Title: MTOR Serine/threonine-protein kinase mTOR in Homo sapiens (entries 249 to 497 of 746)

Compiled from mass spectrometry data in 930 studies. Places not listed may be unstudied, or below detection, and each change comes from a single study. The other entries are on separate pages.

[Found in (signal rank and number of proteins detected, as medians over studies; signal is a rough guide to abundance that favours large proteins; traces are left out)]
- MOLM-13 cells | #2300 of 7600 (2 studies, 2100 to 2400)
- C3A cells | #1500 of 3400 (1 study)
- U2OS cells | #2100 of 6400 (15 studies, middle half 1400 to 2300)
- HaCaT cells | #2400 of 8400 (3 studies, 1800 to 3700)
- adipocytes | #1600 of 3700 (2 studies, 1200 to 2000)
- A549 cells (Homo sapiens with Influenza A virus) | #2200 of 7100 (4 studies, 1700 to 2600)
- Flp-In T-REx 293 cells | #2400 of 8300 (1 study)
- adipose-derived stem cells | #1500 of 3100 (1 study)
- PSN1 cells | #2500 of 8900 (1 study)
- HUVEC-CS cells | #2000 of 5900 (1 study)
- 22Rv1 cells | #2000 of 6000 (5 studies, 1400 to 3600)
- Caco-2 cells | #2000 of 6000 (4 studies, 840 to 2800)
- KG-1a cells | #2000 of 6000 (1 study)
- skin fibroblasts | #1700 of 4100 (5 studies, 1500 to 3600)
- luminal progenitor cells | #2000 of 5800 (1 study)
- MCF10A cells | #2100 of 6300 (7 studies, 870 to 2300)
- THP-1 cells | #2000 of 5500 (14 studies, middle half 1800 to 2600)
- A549-ACE2 cells (Homo sapiens with Severe acute respiratory syndrome coronavirus 2) | #2000 of 5700 (3 studies, 1600 to 3500)
- anterior lens capsule | #2000 of 5500 (1 study)
- cardiac endothelial cells | #2400 of 8400 (1 study)
- NIH:OVCAR-3 cells | #1900 of 4900 (1 study)
- hepatic stellate cells | #2100 of 6400 (1 study)
- SH-SY5Y cells | #2300 of 7500 (13 studies, middle half 1400 to 2900)
- naive T cells | #2000 of 5400 (1 study)
- pancreatic duct-like organoids | #1900 of 5000 (2 studies, 1600 to 2200)
- kidney endothelial cells | #2500 of 8500 (1 study)
- pancreatic stellate cells | #1800 of 4200 (1 study)
- MDA-MB-231 cells | #2000 of 5700 (22 studies, middle half 1500 to 2600)
- bone marrow stromal stem cells | #1600 of 3700 (1 study)
- OCI-AML5 cells | #2100 of 5900 (1 study)
- trophectoderm-like cells | #2500 of 8600 (1 study)
- T2 cells | #1900 of 4700 (1 study)
- MCF7-TR cells | #1500 of 3100 (1 study)
- WM239A cells | #2300 of 7200 (1 study)
- EOL-1 cells | #2100 of 5900 (1 study)
- blood outgrowth endothelial cells | #2500 of 8300 (1 study)
- lung endothelial cells | #2500 of 8500 (1 study)
- SIG-M5 cells | #2100 of 5800 (1 study)
- LNCaP cells | #2100 of 6100 (6 studies, 740 to 2800)
- Huh1 cells | #2100 of 5900 (2 studies, 510 to 3700)
- epidermis | #1200 of 1900 (1 study)
- HT-29 cells | #2400 of 7500 (5 studies, 1200 to 3400)
- NBL-S cells | #1700 of 3900 (1 study)
- DLD-1 cells | #2400 of 7800 (4 studies, 1700 to 2800)
- hCMEC/D3 cells | #2000 of 5500 (2 studies, 1400 to 2600)
- HUVEC | #2400 of 7500 (4 studies, 1900 to 2500)
- hippocampal graft (Homo sapiens with Mus musculus) | #2400 of 7600 (1 study)
- RKO cells | #2300 of 7000 (5 studies, 1000 to 3100)
- iPSC-derived endothelial cells | #2300 of 6700 (1 study)
- EGI-1 cells | #2100 of 5800 (1 study)
- Merkel cell carcinoma xenograft tumor (Homo sapiens with Mus musculus) | #2900 of 11000 (1 study)
- HPAF-II cells | #1900 of 4900 (1 study)
- THP-1 macrophages | #2100 of 5500 (6 studies, 700 to 3800)
- ABC-1 cells | #1600 of 3300 (1 study)
- MV4-11 cells | #2200 of 6300 (6 studies, 1600 to 3800)
- colon mucosa | #2000 of 4900 (1 study)
- MOLT-4 cells | #2100 of 5600 (2 studies, 1500 to 2700)
- MEG-01 cells | #2400 of 7300 (2 studies, 2200 to 2600)
- HepG2 cells | #2200 of 6000 (20 studies, middle half 1700 to 2700)
- HEK293 cells | #2300 of 6800 (36 studies, middle half 1600 to 3100)
- tumor pericytes | #2100 of 5600 (1 study)
- OCI-AML3 cells | #2000 of 5200 (2 studies, 1800 to 2300)
- N/TERT-1 keratinocytes | #2300 of 6900 (1 study)
- PC-3 cells | #2200 of 5800 (10 studies, middle half 2000 to 2300)
- PNT1A cells | #2100 of 5300 (1 study)
- Caco-2 cells (Homo sapiens with Severe acute respiratory syndrome coronavirus 2) | #2100 of 5200 (3 studies, 1400 to 3400)
- Ramos cells | #2100 of 5500 (4 studies, 860 to 2800)
- KURAMOCHI cells | #2000 of 5100 (1 study)
- ME-1 cells | #2200 of 5800 (1 study)
- SW620 cells | #2400 of 6800 (3 studies, 1400 to 3200)
- MM.1S cells | #2200 of 5900 (7 studies, 660 to 4100)
- WaGa cells (Homo sapiens with Merkel cell polyomavirus) | #1900 of 4200 (1 study)
- A549 cells | #2300 of 6500 (23 studies, middle half 1900 to 2600)
- Mast97 cells | #2700 of 8700 (1 study)
- cortical plate | #1500 of 2600 (1 study)
- memory T cells | #2200 of 5500 (1 study)
- K562 cells | #2300 of 6100 (21 studies, middle half 1300 to 2500)
- HEK293 Flp-In cells | #2700 of 8400 (1 study)
- head and neck squamous cell carcinoma tumor | #2800 of 9200 (1 study)
- cerebral cortex | #2200 of 5500 (4 studies, 1900 to 3000)
- skin | #2100 of 5000 (4 studies, 790 to 2700)
- bone marrow plasma cells | #2100 of 4900 (2 studies, 1400 to 2700)
- nasal epithelium ALI culture (Homo sapiens with Severe acute respiratory syndrome coronavirus 2) | #1900 of 4300 (1 study)
- colon organoids | #2200 of 5400 (2 studies, 860 to 3500)
- U251 cells | #2400 of 6600 (2 studies, 1400 to 3400)
- SEM cells | #2700 of 8100 (1 study)
- PLB-985 cells | #2300 of 5900 (1 study)
- H1299 cells | #2500 of 7300 (3 studies, 2400 to 2700)
- stem cell-derived islets | #2000 of 4700 (1 study)
- glioma stem cells | #2500 of 7000 (3 studies, 2200 to 3000)
- HEK293T cells | #2200 of 5700 (34 studies, middle half 1800 to 2600)
- HPNE cells | #2100 of 4900 (1 study)
- granulosa cells | #2100 of 5200 (2 studies, 1700 to 2600)
- nasal epithelium ALI culture | #1900 of 4300 (1 study)
- lung adenocarcinoma cells | #2500 of 7100 (2 studies, 2000 to 3000)
- KCNR cells | #2800 of 8700 (1 study)
- keratinocytes | #1900 of 4200 (5 studies, 1600 to 2900)
- SKM-1 cells | #2300 of 6000 (1 study)
- macrophages | #1900 of 3900 (1 study)
- OVCAR-3 cells | #2800 of 8700 (2 studies, 2200 to 3300)
- DU145 cells | #2400 of 6200 (2 studies, 2300 to 2400)
- liver endothelial cells | #2800 of 8400 (1 study)
- bone marrow mesenchymal stromal cells | #2100 of 4800 (2 studies, 1600 to 2600)
- olfactory bulb | #1700 of 3300 (1 study)
- brain endothelial cells | #2800 of 8500 (1 study)
- Jurkat cells | #2500 of 6700 (12 studies, middle half 2000 to 3200)
- SW1463 cells | #2800 of 8600 (1 study)
- glioblastoma cells | #2600 of 7200 (3 studies, 1100 to 2700)
- CHME3 cells | #1900 of 3800 (1 study)
- QBI-293 cells | #2500 of 7000 (1 study)
- MAST109 cells | #2800 of 8700 (1 study)
- induced pluripotent stem cells | #2600 of 7500 (16 studies, middle half 2000 to 2800)
- Purkinje cells | #1800 of 3400 (1 study)
- hepatocytes | #2100 of 4600 (4 studies, 2000 to 2700)
- NCI-H838 cells | #1700 of 3100 (1 study)
- aortic endothelial cells | #2800 of 8600 (1 study)
- QH cells | #1800 of 3500 (1 study)
- skin-derived mast cells | #2000 of 4100 (1 study)
- stem cell-derived cerebral organoids | #2300 of 5600 (1 study)
- JHOC-5 cells | #2600 of 6900 (2 studies, 2500 to 2600)
- neural stem cells | #2800 of 8400 (2 studies, 2300 to 3400)
- AML blasts | #2400 of 5800 (2 studies, 2200 to 2500)
- OCI-AML2 cells | #2200 of 5200 (2 studies, 1900 to 2600)
- SK-N-BE(2) cells (Homo sapiens with Human alphaherpesvirus 3) | #2300 of 5600 (1 study)
- H4 neuroglioma cells | #1800 of 3500 (1 study)
- myocardium | #2400 of 6000 (1 study)
- limbal epithelial stem cells | #2000 of 4100 (1 study)
- MFM223 and MDA-MB-231 cells | #2600 of 6900 (1 study)
- iPSC-derived cardiomyocytes | #2500 of 6200 (5 studies, 1700 to 4000)
- NCI-H1975 cells | #2800 of 7900 (1 study)
- T-REx-293 cells | #2600 of 7100 (2 studies, 2000 to 3300)
- pancreatic cancer cells | #2500 of 6300 (3 studies, 2300 to 3000)
- esophagus | #2400 of 5900 (2 studies, 2000 to 2900)
- blood neutrophils | #2000 of 4200 (6 studies, 1800 to 2900)
- OVSAHO cells | #2200 of 5000 (1 study)
- RPMI-8226 cells | #2500 of 6200 (2 studies, 1900 to 3100)
- HFE145 cells | #1600 of 2400 (1 study)
- BT-474 cells | #2400 of 5800 (4 studies, 1000 to 2800)
- MNT-1 cells | #2400 of 5800 (2 studies, 1400 to 3400)
- urothelial tumoroids | #2000 of 3800 (1 study)
- myoblasts (Homo sapiens with Zika virus) | #1800 of 3300 (1 study)
- pancreatic tumor | #2900 of 8200 (2 studies, 2200 to 3700)
- myoblasts | #1900 of 3400 (1 study)
- pancreatic islets | #2400 of 5800 (2 studies, 1600 to 3200)
- diffuse intrinsic pontine glioma cells | #2100 of 4100 (1 study)
- H460 cells | #2600 of 6500 (1 study)
- exocrine pancreas parenchyma | #2500 of 5900 (1 study)
- A549 cells (Homo sapiens with Severe acute respiratory syndrome coronavirus 2) | #2500 of 6000 (2 studies, 1900 to 3100)
- HMy2.C1R cells | #2800 of 7700 (1 study)
- left ventricle | #2600 of 6200 (3 studies, 2100 to 2600)
- KM12SM cells | #2700 of 6700 (1 study)
- iPSC-derived podocytes | #1900 of 3400 (1 study)
- NB4 cells | #2300 of 4900 (2 studies, 2200 to 2400)
- temporal cortex | #2300 of 4800 (2 studies, 2000 to 2500)
- Flp-In 293 cells | #2900 of 7700 (1 study)
- teratoma | #1900 of 3400 (1 study)
- ovarian carcinoma | #2200 of 4400 (1 study)
- SD-1 cells | #2500 of 5700 (1 study)
- ventricular zone | #1700 of 2600 (1 study)
- iPS cells | #2000 of 3800 (4 studies, 1900 to 2400)
- pancreas | #2600 of 6200 (3 studies, 1500 to 3300)
- A2780 cells | #2800 of 7300 (3 studies, 2600 to 3100)
- VCaP cells | #2600 of 6300 (2 studies, 1400 to 3800)
- bone marrow mesenchymal progenitor cells | #2000 of 3500 (1 study)
- temporal artery | #2200 of 4200 (1 study)
- Tig120 fibroblasts | #2000 of 3500 (1 study)
- astrocytes | #2500 of 5600 (1 study)
- SK-N-SH cells | #1900 of 3300 (1 study)
- NLF cells | #2000 of 3600 (1 study)
- HLE-B3 cells | #2300 of 4600 (1 study)
- lung tumor | #2300 of 4700 (3 studies, 1500 to 3500)
- heart | #2000 of 3600 (2 studies, 1600 to 2500)
- cerebellum | #2100 of 3700 (3 studies, 1400 to 2600)
- liver | #2400 of 5000 (12 studies, middle half 2000 to 3000)
- MD55A3 cells | #3000 of 7700 (1 study)
- occipital artery | #2200 of 4200 (1 study)
- dermal fibroblasts | #2600 of 5800 (7 studies, 2000 to 3200)
- germinal vesicle oocytes | #2600 of 6000 (1 study)
- ACH-3P cells | #1700 of 2600 (1 study)
- brain organoids (Homo sapiens with Oropouche virus) | #2500 of 5200 (1 study)
- gastric cancer cell lines | #3000 of 7500 (1 study)
- brain microvascular endothelial cells | #2400 of 4900 (5 studies, 1600 to 2900)
- SiHa cells (Homo sapiens with Human papillomavirus type 16) | #2100 of 3900 (1 study)
- thoracic aorta | #2800 of 6800 (1 study)
- OV81.2 cells | #2900 of 7200 (1 study)
- iPSC-derived astrocytes | #2800 of 6800 (4 studies, 1900 to 3400)
- DAOY cells | #2700 of 5900 (2 studies, 2100 to 3200)
- KM12C cells | #2900 of 6800 (1 study)
- H226 cells | #2000 of 3100 (1 study)
- adrenal gland | #2900 of 6900 (2 studies, 2800 to 3000)
- 2-cell embryo | #2700 of 6100 (1 study)
- iPSC-derived neurons | #2900 of 6800 (6 studies, 1600 to 3400)
- primary hepatocytes | #2600 of 5400 (2 studies, 2400 to 2700)
- 143B cells | #2400 of 4500 (1 study)
- subcutaneous adipose tissue | #2200 of 3900 (1 study)
- lung | #3300 of 8800 (3 studies, 960 to 3800)
- HEL cells | #2600 of 5500 (1 study)
- HepAD38 cells | #2400 of 4400 (1 study)
- MelJuSo cells | #2900 of 6700 (1 study)
- meibomian gland carcinoma cells | #2200 of 3800 (1 study)
- colon | #2400 of 4400 (5 studies, 540 to 3200)
- CD34+ bone marrow cells | #2300 of 4100 (1 study)
- kidney | #2400 of 4500 (3 studies, 1300 to 2800)
- astrocytes (Homo sapiens with Severe acute respiratory syndrome coronavirus 2) | #2700 of 5600 (1 study)
- SW480 cells | #3000 of 6900 (7 studies, 1500 to 4000)
- brainstem | #2300 of 4000 (1 study)
- skin tumor | #2900 of 6500 (1 study)
- prostate tumor orthograft (Homo sapiens with Mus musculus) | #2000 of 3100 (1 study)
- 451Lu cells | #2300 of 4000 (1 study)
- CD4+ T cells | #3200 of 7700 (2 studies, 2800 to 3500)
- glioblastoma tumor | #2000 of 3100 (1 study)
- A431 cells | #3200 of 8000 (2 studies, 2700 to 3800)
- vertebra bone marrow | #2700 of 5400 (1 study)
- monocyte-derived macrophages | #2800 of 5800 (4 studies, 2500 to 3300)
- HAP1 cells | #3000 of 7100 (11 studies, middle half 1500 to 3400)
- SK-N-SH cells (Homo sapiens with West Nile virus) | #2100 of 3200 (1 study)
- Expi293F cells | #2100 of 3400 (1 study)
- Calu-3 cells | #3100 of 7400 (2 studies, 2300 to 4000)
- hippocampus | #2500 of 4800 (3 studies, 650 to 2900)
- breast | #3000 of 6600 (2 studies, 2500 to 3400)
- proximal tubular epithelial cells | #2900 of 6400 (1 study)
- HBEC3-KT cells | #2500 of 4600 (1 study)
- epithelial cells | #2000 of 2900 (1 study)
- SK-MEL-147 cells | #3300 of 8000 (1 study)
- dermal lymphatic endothelial cells | #2500 of 4600 (1 study)
- SK-N-SH cells (Homo sapiens with Japanese encephalitis virus) | #2100 of 3200 (1 study)
- HMC3 cells | #3300 of 8100 (2 studies, 2700 to 4000)
- substantia nigra | #2600 of 5000 (2 studies)
- dentate gyrus | #2600 of 4900 (1 study)
- pleura | #2800 of 5500 (1 study)
- CD4+CCR6+ T cells | #2600 of 5000 (1 study)
- cardiac organoids | #2700 of 5200 (2 studies, 2400 to 3000)
- HCT-15 cells | #2700 of 5400 (1 study)
- astrocytes (Homo sapiens with Human immunodeficiency virus 1 with Severe acute respiratory syndrome coronavirus 2) | #2800 of 5600 (1 study)
- trophectoderm stem cells | #2000 of 3000 (1 study)
- peripheral blood leukocytes | #2400 of 4100 (1 study)
- exocrine pancreas | #2900 of 5800 (2 studies, 2700 to 3000)
- CaOV3 cells | #2700 of 5000 (1 study)
- differentiated neurons | #2100 of 3200 (1 study)
- lung microvascular endothelial cells | #2600 of 4600 (1 study)
- paraganglioma | #2200 of 3500 (1 study)
- glioblastoma stem cells | #2200 of 3400 (1 study)
- NCI-H2030 cells | #3000 of 6200 (1 study)
- induced hepatocytes | #2900 of 5900 (1 study)
- honeycomb cyst airway | #2300 of 3500 (1 study)
- hepatocyte spheroids | #2300 of 3700 (1 study)
- frontal cortex | #2400 of 3900 (4 studies, 770 to 3700)
- MO3.13 cells | #2200 of 3200 (1 study)
- high-grade glioma | #2600 of 4600 (1 study)